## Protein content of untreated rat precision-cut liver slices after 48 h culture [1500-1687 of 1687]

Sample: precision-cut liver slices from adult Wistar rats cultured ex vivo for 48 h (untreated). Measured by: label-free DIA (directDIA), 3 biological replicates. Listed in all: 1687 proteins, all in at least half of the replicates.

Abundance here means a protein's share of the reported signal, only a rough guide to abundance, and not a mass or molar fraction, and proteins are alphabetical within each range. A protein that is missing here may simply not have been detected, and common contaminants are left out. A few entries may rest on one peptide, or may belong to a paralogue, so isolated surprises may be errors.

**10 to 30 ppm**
Aasdhppt; Acbd5; Acnat2; Acot8; Add1; Ahcyl1; Apoa5; Atp6v0c; Bcam; Btd; Caprin1; Cask; Casp6; Cast; Clec2d11; Cnbp; Coro7; Ctsh; Ctsl; Cyp20a1; Cyp4f6.
Dctn1; Diaph1; Dnph1; Dpyd; Eif4e; Fbln5; Fcgrt; Fhit; Fkbp4; Flvcr2; Gabarapl2; Gak; Gfer; Glrx; Gsta6; H2aj/H2ac25; Hax1; Hk3; Hmox2; Idnk; Ifrd1.
Kif5b; Lamtor3; Mapk9/Mapk10; Micu1; Mipep; Mmgt1; Mt-co3; Mtor; Mx2/Mx3; Myh11; Nap1l1; Ndufaf3; Ndufs6; Nedd8; Optn; Pars2; Pemt; Pex14; Pgam5; Pi4ka; Poglut1.
Prkag1; Prkca/Prkcb; Psen2/Psen1; Psmb5; Purb; Rap2b; Rbbp9; Rpl36a; Rps15; Rps29; Rraga; RT1-Ba; S100a4; Sec11c; Serpina3m; Serpine1; Sidt2; Slc22a4; Slc25a25; Slc27a1; Slc4a1.
Slc4a4; Slc50a1; Sqstm1; Sult2a6; Tfrc; Tmem41b; Top1; Tprkb; Tsnax; Tspo; Txndc15; Ube2g1; Ube2i; Vamp7; Wdr5; Xpnpep2; Xrcc1; Ykt6; Zc3hav1.

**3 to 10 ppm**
A2m; Aacs; Abhd12; Acsl4; Adtrp; Arl3; Bckdk; Cd82; Cdc42bpb; Cdipt; Cds2; Chordc1.
Clybl; Commd3; Coro1a; Crat; Csnk1a1; Cyb5d2; Dcakd; Dnaja2; Dync1li2; Ecsit; Eif2ak2; Eif5b.
Gna11; Golph3; Gpld1; Gsn; Hmbs; Itm2b; Kank2; Kdelr2; Lgals3bp; Lin7c/Lin7a; Mrpl22; Mrpl38.
Mt2; Mtus1; Nadsyn1; Ncbp1; Ninj1; Nudt18; Ogfr; Osgep; Pank4; Pcmt1; Pde2a; Pi4k2a.
Pir; Ppm1f; Ppm1g; Ppp2r2a/Ppp2r2d; Ppp6c; Ptbp3; Pxmp4; Pycr3; Rps6ka1; S100a11; S100a6; Sae1.
Saraf; Scd1/Scd2; Setd3; Slc25a51; Slk; Smc3; Smu1; Snap23; Spp2; Srsf5; Stx12; Stx18.
Them6; Timm21; Timmdc1; Tmem135; Tmem186; Tmx2; Tomm20; Trappc3; Tsg101; Txn2; Vps35l; Wdr77.
Zgpat.